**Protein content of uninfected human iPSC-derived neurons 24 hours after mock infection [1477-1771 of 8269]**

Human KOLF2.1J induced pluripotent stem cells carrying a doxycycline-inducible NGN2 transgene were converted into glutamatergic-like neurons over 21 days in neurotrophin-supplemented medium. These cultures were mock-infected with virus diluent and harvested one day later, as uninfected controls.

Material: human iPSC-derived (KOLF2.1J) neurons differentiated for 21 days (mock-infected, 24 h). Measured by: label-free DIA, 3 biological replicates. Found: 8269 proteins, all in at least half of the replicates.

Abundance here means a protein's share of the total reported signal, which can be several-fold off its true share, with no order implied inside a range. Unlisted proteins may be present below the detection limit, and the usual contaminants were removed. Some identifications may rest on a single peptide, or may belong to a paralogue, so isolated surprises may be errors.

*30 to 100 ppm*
  Lysophosphatidylserine lipase ABHD12 (ABHD12) [Q8N2K0]
  Phosphatidylserine lipase ABHD16A (ABHD16A) [O95870]
  Active breakpoint cluster region-related protein (ABR) [Q12979]
  Costars family protein ABRACL (ABRACL) [Q9P1F3]
  Lysosomal acid phosphatase (ACP2) [P11117]
  Actin-like protein 6B (ACTL6B) [O94805]
  Actin-related protein 10 (ACTR10) [Q9NZ32]
  Acylphosphatase-1 (ACYP1) [P07311]
  Disintegrin and metalloproteinase domain-containing protein 11 (ADAM11) [O75078]
  Double-stranded RNA-specific adenosine deaminase (ADAR) [P55265]
  Adhesion G-protein coupled receptor G1 (ADGRG1) [Q9Y653]
  Actin filament-associated protein 1 (AFAP1) [Q8N556]
  Arf-GAP with GTPase, ANK repeat and PH domain-containing protein 3 (AGAP3) [Q96P47]
  Alkyldihydroxyacetonephosphate synthase, peroxisomal (AGPS) [O00116]
  Axin interactor, dorsalization-associated protein (AIDA) [Q96BJ3]
  Aminoacyl tRNA synthase complex-interacting multifunctional protein 1 (AIMP1) [Q12904]
  A-kinase anchor protein 12 (AKAP12) [Q02952]
  Aldehyde dehydrogenase X, mitochondrial (ALDH1B1) [P30837]
  Aldehyde dehydrogenase family 3 member A2 (ALDH3A2) [P51648]
  Methylmalonate-semialdehyde/malonate-semialdehyde dehydrogenase [acylating], mitochondrial (ALDH6A1) [Q02252]
  4-trimethylaminobutyraldehyde dehydrogenase (ALDH9A1) [P49189]
  Amphiphysin (AMPH) [P49418]
  Annexin A6 (ANXA6) [P08133]
  AP-3 complex subunit sigma-1 (AP3S1) [Q92572]
  Amyloid beta precursor like protein 2 (APLP2) [Q06481]
  MICOS complex subunit MIC26 (APOO) [Q9BUR5]
  Amyloid-beta precursor protein (APP) [P05067]
  Armadillo repeat-containing X-linked protein 3 (ARMCX3) [Q9UH62]
  cAMP-regulated phosphoprotein 19 (ARPP19) [P56211]
  Beta-arrestin-1 (ARRB1) [P49407]
  Argininosuccinate synthase (ASS1) [P00966]
  Sodium/potassium-transporting ATPase subunit beta-2 (ATP1B2) [P14415]
  Ataxin-2-like protein (ATXN2L) [Q8WWM7]
  Barrier-to-autointegration factor (BANF1) [O75531]
  Branched-chain-amino-acid aminotransferase, mitochondrial (BCAT2) [O15382]
  Breakpoint cluster region protein (BCR) [P11274]
  3'(2'),5'-bisphosphate nucleotidase 1 (BPNT1) [O95861]
  Serine/threonine-protein kinase B-raf (BRAF) [P15056]
  Protein BUD31 homolog (BUD31) [P41223]
  Complement C3 (C3) [P01024]
  Voltage-dependent calcium channel subunit alpha-2/delta-1 (CACNA2D1) [P54289]
  Voltage-dependent L-type calcium channel subunit beta-1 (CACNB1/CACNB4) [Q02641]
  Cell adhesion molecule 1 (CADM1) [Q9BY67]
  Cell adhesion molecule 2 (CADM2) [Q8N3J6]
  Cytosolic arginine sensor for mTORC1 subunit 2 (CASTOR2) [A6NHX0]
  Chromobox protein homolog 1 (CBX1) [P83916]
  Phosphatidate cytidylyltransferase 2 (CDS2) [O95674]
  CUGBP Elav-like family member 1 (CELF1) [Q92879]
  Chromodomain-helicase-DNA-binding protein 4 (CHD4) [Q14839]
  Charged multivesicular body protein 2a (CHMP2A) [O43633]
  Charged multivesicular body protein 5 (CHMP5) [Q9NZZ3]
  Probable cytosolic iron-sulfur protein assembly protein CIAO1 (CIAO1) [O76071]
  Putative lipid scramblase CLPTM1 (CLPTM1) [O96005]
  CCHC-type zinc finger nucleic acid binding protein (CNBP) [P62633]
  Protein cornichon homolog 4 (CNIH4) [Q9P003]
  Contactin-2 (CNTN2) [Q02246]
  Coatomer subunit gamma-1 (COPG1) [Q9Y678]
  COP9 signalosome complex subunit 7b (COPS7B) [Q9H9Q2]
  Coronin-2A (CORO2A) [Q92828]
  Cleavage and polyadenylation specificity factor subunit 7 (CPSF7) [Q8N684]
  Crk-like protein (CRKL) [P46109]
  C-terminal-binding protein 2 (CTBP2) [P56545]
  Beta-catenin-like protein 1 (CTNNBL1) [Q8WYA6]
  DDB1- and CUL4-associated factor 7 (DCAF7) [P61962]
  ATP-dependent RNA helicase DHX30 (DHX30) [Q7L2E3]
  Disco-interacting protein 2 homolog C (DIP2C) [Q9Y2E4]
  GTP-binding protein Di-Ras2 (DIRAS2) [Q96HU8]
  H/ACA ribonucleoprotein complex subunit DKC1 (DKC1) [O60832]
  DmX-like protein 2 (DMXL2) [Q8TDJ6]
  DnaJ homolog subfamily B member 1 (DNAJB1) [P25685]
  DnaJ homolog subfamily B member 6 (DNAJB6/DNAJB7/DNAJB3) [O75190]
  DnaJ homolog subfamily C member 11 (DNAJC11) [Q9NVH1]
  Dolichyldiphosphatase 1 (DOLPP1) [Q86YN1]
  Dolichol-phosphate mannosyltransferase subunit 1 (DPM1) [O60762]
  Cytoplasmic dynein 1 intermediate chain 1 (DYNC1I1) [O14576]
  Dynein light chain Tctex-type 1 (DYNLT1) [P63172]
  Enoyl-CoA delta isomerase 1, mitochondrial (ECI1) [P42126]
  Enhancer of mRNA-decapping protein 4 (EDC4) [Q6P2E9]
  Translation initiation factor eIF2B subunit alpha (EIF2B1) [Q14232]
  Translation initiation factor eIF2B subunit epsilon (EIF2B5) [Q13144]
  Eukaryotic translation initiation factor 3 subunit I (EIF3I) [Q13347]
  Eukaryotic translation initiation factor 3 subunit J (EIF3J) [O75822]
  Eukaryotic translation initiation factor 3 subunit M (EIF3M) [Q7L2H7]
  ER membrane protein complex subunit 1 (EMC1) [Q8N766]
  EPM2A-interacting protein 1 (EPM2AIP1) [Q7L775]
  Extended synaptotagmin-1 (ESYT1) [Q9BSJ8]
  Exocyst complex component 2 (EXOC2) [Q96KP1]
  Exocyst complex component 3 (EXOC3) [O60645]
  Protein FAM171A2 (FAM171A2) [A8MVW0]
  F-box/LRR-repeat protein 20 (FBXL20/FBXL2) [Q96IG2]
  Flap endonuclease 1 (FEN1) [P39748]
  FYVE, RhoGEF and PH domain-containing protein 4 (FGD4) [Q96M96]
  Peptidyl-prolyl cis-trans isomerase FKBP1A (FKBP1A) [P62942]
  Peptidyl-prolyl cis-trans isomerase FKBP2 (FKBP2) [P26885]
  Flotillin-1 (FLOT1) [O75955]
  Flotillin-2 (FLOT2) [Q14254]
  Ras GTPase-activating protein-binding protein 1 (G3BP1) [Q13283]
  Guanidinoacetate N-methyltransferase (GAMT) [Q14353]
  Stalled ribosome sensor GCN1 (GCN1) [Q92616]
  Elongation factor G, mitochondrial (GFM1) [Q96RP9]
  GDP-L-fucose synthase (GFUS) [Q13630]
  Gamma-glutamylcyclotransferase (GGCT) [O75223]
  Growth hormone-inducible transmembrane protein (GHITM) [Q9H3K2]
  Beta-galactosidase (GLB1) [P16278]
  Golgi apparatus protein 1 (GLG1) [Q92896]
  N-acetylglucosamine-6-sulfatase (GNS) [P15586]
  GPI-anchor transamidase component GPAA1 (GPAA1) [O43292]
  Gasdermin-E (GSDME) [O60443]
  Protein deacetylase HDAC6 (HDAC6) [Q9UBN7]
  Vigilin (HDLBP) [Q00341]
  Probable E3 ubiquitin-protein ligase HECTD4 (HECTD4) [Q9Y4D8]
  Hepatocyte growth factor-regulated tyrosine kinase substrate (HGS) [O14964]
  Adenosine 5'-monophosphoramidase HINT3 (HINT3) [Q9NQE9]
  High mobility group protein B2 (HMGB2) [P26583]
  Hippocalcin-like protein 1 (HPCAL1) [P37235]
  Intraflagellar transport protein 27 homolog (IFT27) [Q9BW83]
  Immunoglobulin superfamily member 3 (IGSF3) [O75054]
  2-hydroxyacyl-CoA lyase 2 (ILVBL) [A1L0T0]
  Inositol polyphosphate-4-phosphatase type I A (INPP4A) [Q96PE3]
  IST1 homolog (IST1) [P53990]
  Katanin p60 ATPase-containing subunit A-like 1 (KATNAL1) [Q9BW62]
  Kinesin light chain 2 (KLC2) [Q9H0B6]
  Kinectin (KTN1) [Q86UP2]
  Kynurenine--oxoglutarate transaminase 3 (KYAT3) [Q6YP21]
  Cytosol aminopeptidase (LAP3) [P28838]
  Leucine-rich repeat-containing protein 4B (LRRC4B) [Q9NT99]
  U6 snRNA-associated Sm-like protein LSm6 (LSM6) [P62312]
  Leukotriene A-4 hydrolase (LTA4H) [P09960]
  Putative RNA-binding protein Luc7-like 1 (LUC7L) [Q9NQ29]
  Microtubule-actin cross-linking factor 1, isoforms 1/2/3/4/5 (MACF1) [Q9UPN3]
  Melanoma-associated antigen D2 (MAGED2) [Q9UNF1]
  m-AAA protease-interacting protein 1, mitochondrial (MAIP1) [Q8WWC4]
  Alpha-mannosidase 2C1 (MAN2C1) [Q9NTJ4]
  Serine/threonine-protein kinase MARK1 (MARK1) [Q9P0L2]
  MAP/microtubule affinity-regulating kinase 3 (MARK3) [P27448]
  NADP-dependent malic enzyme (ME1) [P48163]
  Mitofusin-2 (MFN2) [O95140]
  [F-actin]-monooxygenase MICAL1 (MICAL1) [Q8TDZ2]
  Ubiquitin carboxyl-terminal hydrolase MINDY-3 (MINDY3) [Q9H8M7]
  Malectin (MLEC) [Q14165]
  Methylmalonyl-CoA mutase, mitochondrial (MMUT) [P22033]
  Mannosyl-oligosaccharide glucosidase (MOGS) [Q13724]
  Mitochondrial pyruvate carrier 2 (MPC2) [O95563]
  3-mercaptopyruvate sulfurtransferase (MPST) [P25325]
  Large ribosomal subunit protein mL40 (MRPL40) [Q9NQ50]
  Large ribosomal subunit protein mL62 (MRPL58) [Q14197]
  Methylsterol monooxygenase 1 (MSMO1) [Q15800]
  Myeloid-derived growth factor (MYDGF) [Q969H8]
  NEDD8-activating enzyme E1 regulatory subunit (NAE1) [Q13564]
  Neuron navigator 1 (NAV1) [Q8NEY1]
  ATP-dependent (S)-NAD(P)H-hydrate dehydratase (NAXD) [Q8IW45]
  Neurobeachin (NBEA) [Q8NFP9]
  BOS complex subunit NCLN (NCLN) [Q969V3]
  Nuclear receptor coactivator 5 (NCOA5) [Q9HCD5]
  NADH dehydrogenase [ubiquinone] 1 alpha subcomplex subunit 8 (NDUFA8) [P51970]
  NADH dehydrogenase [ubiquinone] 1 alpha subcomplex assembly factor 3 (NDUFAF3) [Q9BU61]
  NADH dehydrogenase [ubiquinone] 1 beta subcomplex subunit 9 (NDUFB9) [Q9Y6M9]
  Nectin-1 (NECTIN1) [Q15223]
  NIF3-like protein 1 (NIF3L1) [Q9GZT8]
  BOS complex subunit NOMO3 (NOMO3/NOMO2/NOMO1) [P69849]
  Nucleolar protein 56 (NOP56) [O00567]
  Nuclear protein localization protein 4 homolog (NPLOC4) [Q8TAT6]
  Neurotrimin (NTM) [Q9P121]
  Cytosolic Fe-S cluster assembly factor NUBP1 (NUBP1) [P53384]
  Cytosolic Fe-S cluster assembly factor NUBP2 (NUBP2) [Q9Y5Y2]
  NudC domain-containing protein 3 (NUDCD3) [Q8IVD9]
  Tudor-interacting repair regulator protein (NUDT16L1) [Q9BRJ7]
  Numb-like protein (NUMBL) [Q9Y6R0]
  Nuclear pore membrane glycoprotein 210 (NUP210) [Q8TEM1]
  One cut domain family member 2 (ONECUT2/ONECUT3/ONECUT1) [O95948]
  Oxysterol-binding protein 1 (OSBP) [P22059]
  Protein kinase C and casein kinase substrate in neurons protein 2 (PACSIN2) [Q9UNF0]
  Serine/threonine-protein kinase PAK 3 (PAK3) [O75914]
  Poly(rC)-binding protein 4 (PCBP4) [P57723]
  Propionyl-CoA carboxylase beta chain, mitochondrial (PCCB) [P05166]
  Ethanolamine-phosphate cytidylyltransferase (PCYT2) [Q99447]
  Programmed cell death protein 6 (PDCD6) [O75340]
  Pyridoxal kinase (PDXK) [O00764]
  Serine/threonine-protein phosphatase PGAM5, mitochondrial (PGAM5) [Q96HS1]
  Serine/threonine-protein kinase N1 (PKN1) [Q16512]
  Phospholipase A-2-activating protein (PLAA) [Q9Y263]
  1-phosphatidylinositol 4,5-bisphosphate phosphodiesterase beta-1 (PLCB1) [Q9NQ66]
  1-phosphatidylinositol 4,5-bisphosphate phosphodiesterase eta-1 (PLCH1) [Q4KWH8]
  Plectin (PLEC) [Q15149]
  Mitochondrial-processing peptidase subunit alpha (PMPCA) [Q10713]
  Phosphomevalonate kinase (PMVK) [Q15126]
  Pyridoxine-5'-phosphate oxidase (PNPO) [Q9NVS9]
  Polymerase delta-interacting protein 2 (POLDIP2) [Q9Y2S7]
  Peptidyl-prolyl cis-trans isomerase D (PPID) [Q08752]
  Peptidyl-prolyl cis-trans isomerase H (PPIH) [O43447]
  Peptidyl-prolyl cis-trans isomerase-like 3 (PPIL3) [Q9H2H8]
  Protein phosphatase 1B (PPM1B) [O75688]
  Serine/threonine-protein phosphatase PP1-gamma catalytic subunit (PPP1CC) [P36873]
  Serine/threonine-protein phosphatase 2A 56 kDa regulatory subunit gamma isoform (PPP2R5C) [Q13362]
  Protein kinase C alpha type (PRKCA) [P17252]
  Protein kinase C beta type (PRKCB) [P05771]
  Pre-mRNA-splicing factor 38A (PRPF38A) [Q8NAV1]
  Proteasome activator complex subunit 3 (PSME3) [P61289]
  Prostaglandin E synthase 2 (PTGES2) [Q9H7Z7]
  Pituitary tumor-transforming gene 1 protein-interacting protein (PTTG1IP) [P53801]
  Pyrroline-5-carboxylate reductase 1, mitochondrial (PYCR1) [P32322]
  Ras-related protein Rab-12 (RAB12) [Q6IQ22]
  Ras-related protein Rab-39B (RAB39B) [Q96DA2]
  Rab3 GTPase-activating protein non-catalytic subunit (RAB3GAP2) [Q9H2M9]
  Geranylgeranyl transferase type-2 subunit alpha (RABGGTA) [Q92696]
  Rab-like protein 6 (RABL6) [Q3YEC7]
  UV excision repair protein RAD23 homolog A (RAD23A/RAD23B) [P54725]
  RNA-binding Raly-like protein (RALYL) [Q86SE5]
  Ran-binding protein 6 (RANBP6) [O60518]
  Ran GTPase-activating protein 1 (RANGAP1) [P46060]
  Ras-associated and pleckstrin homology domains-containing protein 1 (RAPH1) [Q70E73]
  Serine hydrolase RBBP9 (RBBP9) [O75884]
  RNA binding protein fox-1 homolog 2 (RBFOX2) [O43251]
  RNA-binding protein 25 (RBM25) [P49756]
  Regulator of chromosome condensation (RCC1) [P18754]
  Protein RCC2 (RCC2) [Q9P258]
  Reticulocalbin-2 (RCN2) [Q14257]
  Radixin (RDX) [P35241]
  Receptor expression-enhancing protein 2 (REEP2) [Q9BRK0]
  Reticulophagy regulator 3 (RETREG3) [Q86VR2]
  Rhomboid domain-containing protein 2 (RHBDD2) [Q6NTF9]
  Rho-related GTP-binding protein RhoC (RHOC) [P08134]
  mRNA cap guanine-N(7) methyltransferase (RNMT) [O43148]
  Roundabout homolog 1 (ROBO1) [Q9Y6N7]
  Protein rogdi homolog (ROGDI) [Q9GZN7]
  Ribosomal protein eL42-like (RPL36AL/RPL36A) [Q969Q0]
  Ras-related protein R-Ras2 (RRAS2) [P62070]
  Ribosomal L1 domain-containing protein 1 (RSL1D1) [O76021]
  Ras suppressor protein 1 (RSU1) [Q15404]
  RUN domain-containing protein 3A (RUNDC3A) [Q59EK9]
  SR-related and CTD-associated factor 8 (SCAF8) [Q9UPN6]
  Secretory carrier-associated membrane protein 1 (SCAMP1) [O15126]
  Sterol carrier protein 2 (SCP2) [P22307]
  Protein transport protein Sec24A (SEC24A) [O95486]
  Protein transport protein Sec61 subunit alpha isoform 2 (SEC61A2/SEC61A1) [Q9H9S3]
  Selenide, water dikinase 1 (SEPHS1) [P49903]
  Splicing factor 3A subunit 1 (SF3A1) [Q15459]
  SH3 and PX domain-containing protein 2B (SH3PXD2B) [A1X283]
  Leucine-rich repeat protein SHOC-2 (SHOC2) [Q9UQ13]
  High affinity cationic amino acid transporter 1 (SLC7A1) [P30825]
  SWI/SNF-related matrix-associated actin-dependent regulator of chromatin subfamily A member 2 (SMARCA2/SMARCA4) [P51531]
  SWI/SNF-related matrix-associated actin-dependent regulator of chromatin subfamily A member 5 (SMARCA5/SMARCA1) [O60264]
  Survival motor neuron protein (SMN1) [Q16637]
  WD40 repeat-containing protein SMU1 (SMU1) [Q2TAY7]
  U1 small nuclear ribonucleoprotein A (SNRPA) [P09012]
  Sorting nexin-3 (SNX3) [O60493]
  Signal peptidase complex subunit 3 (SPCS3) [P61009]
  Cytospin-A (SPECC1L) [Q69YQ0]
  SPRY domain-containing protein 4 (SPRYD4) [Q8WW59]
  SLIT-ROBO Rho GTPase-activating protein 2 (SRGAP2/SRGAP2C) [O75044]
  Serrate RNA effector molecule homolog (SRRT) [Q9BXP5]
  Serine/arginine-rich splicing factor 6 (SRSF6) [Q13247]
  Translocon-associated protein subunit alpha (SSR1) [P43307]
  Double-stranded RNA-binding protein Staufen homolog 1 (STAU1) [O95793]
  Syntaxin-12 (STX12) [Q86Y82]
  FACT complex subunit SPT16 (SUPT16H) [Q9Y5B9]
  Nesprin-1 (SYNE1) [Q8NF91]
  Tubulin-specific chaperone A (TBCA) [O75347]
  Tubulin-specific chaperone D (TBCD) [Q9BTW9]
  Alpha-globin transcription factor CP2 (TFCP2/UBP1) [Q12800]
  THO complex subunit 3 (THOC3) [Q96J01]
  Talin-2 (TLN2) [Q9Y4G6]
  Translation machinery-associated protein 7 (TMA7) [Q9Y2S6]
  Transmembrane emp24 domain-containing protein 7 (TMED7) [Q9Y3B3]
  Transmembrane protein 132A (TMEM132A) [Q24JP5]
  Transmembrane protein 65 (TMEM65) [Q6PI78]
  Thioredoxin-related transmembrane protein 1 (TMX1) [Q9H3N1]
  Mitochondrial import receptor subunit TOM20 homolog (TOMM20) [Q15388]
  Tumor protein p53-inducible protein 11 (TP53I11) [O14683]
  Tumor protein D54 (TPD52L2) [O43399]
  Tropomyosin alpha-3 chain (TPM3) [P06753]
  Tubulin polymerization-promoting protein (TPPP) [O94811]
  TPT1-like protein (TPT1) [Q56UQ5]
  Elongation factor Ts, mitochondrial (TSFM) [P43897]
  Tumor susceptibility gene 101 protein (TSG101) [Q99816]
  Tubulin--tyrosine ligase-like protein 12 (TTLL12) [Q14166]
  Tubulin beta-8 chain (TUBB8) [Q3ZCM7]
  Dolichyl-diphosphooligosaccharide--protein glycosyltransferase subunit TUSC3 (TUSC3) [Q13454]
  NEDD8-activating enzyme E1 catalytic subunit (UBA3) [Q8TBC4]
  Ubiquitin-conjugating enzyme E2 Z (UBE2Z) [Q9H832]
  Ubiquitin-protein ligase E3A (UBE3A) [Q05086]
  E3 ubiquitin-protein ligase UBR4 (UBR4) [Q5T4S7]
  Ubiquitin-fold modifier 1 (UFM1) [P61960]
  Ubiquitin carboxyl-terminal hydrolase 24 (USP24) [Q9UPU5]
  Vesicle-associated membrane protein 2 (VAMP2) [P63027]
  Vesicle-associated membrane protein-associated protein B/C (VAPB) [O95292]
  Deubiquitinating protein VCPIP1 (VCPIP1) [Q96JH7]
  Spermatogenesis-defective protein 39 homolog (VIPAS39) [Q9H9C1]
  Vacuolar protein sorting-associated protein 18 homolog (VPS18) [Q9P253]
  Vacuolar protein sorting-associated protein 45 (VPS45) [Q9NRW7]
  von Willebrand factor A domain-containing protein 5A (VWA5A) [O00534]
  Exportin-7 (XPO7) [Q9UIA9]
  Exportin-T (XPOT) [O43592]
  CAAX prenyl protease 1 homolog (ZMPSTE24) [O75844]
  Zinc finger protein 512 (ZNF512) [Q96ME7]